Phospholipid binding protein (RHTO_01225), Rhodotorula toruloides

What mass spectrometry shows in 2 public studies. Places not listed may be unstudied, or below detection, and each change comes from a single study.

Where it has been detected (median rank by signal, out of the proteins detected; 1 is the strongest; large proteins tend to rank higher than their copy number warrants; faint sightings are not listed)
  cultured cells | no. 1800 of 3000 (2 studies, 1600 to 2100)

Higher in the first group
  120 h stationary phase vs 48 h exponential phase, in Rhodotorula toruloides cells grown on xylose in batch bioreactors: 1.7× (n=3)
  168 h late stationary phase vs 48 h exponential phase, in Rhodotorula toruloides cells grown on xylose in batch bioreactors: 1.9× (n=3)